== Bacillus subtilis dnaB Replicative helicase loading/DNA remodeling protein DnaB [P07908] ==

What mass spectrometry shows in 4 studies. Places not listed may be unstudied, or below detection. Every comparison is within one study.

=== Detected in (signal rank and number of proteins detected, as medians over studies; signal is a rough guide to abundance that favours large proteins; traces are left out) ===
cultured cells  no. 980 of 1900 (2 studies, 830 to 1100)

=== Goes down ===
3% ethanol (60 min) vs untreated, in rsbRA/rsbS stop-codon strain — Bacillus subtilis PY79 cells with stop codons in rsbRA and rsbS and deletion of other stressosome components — quantified only in Stop untreated (n=3)
32 h vs 8 h of biofilm growth — pellicle biofilm of Bacillus subtilis NCIB 3610 — 1.6× (n=3)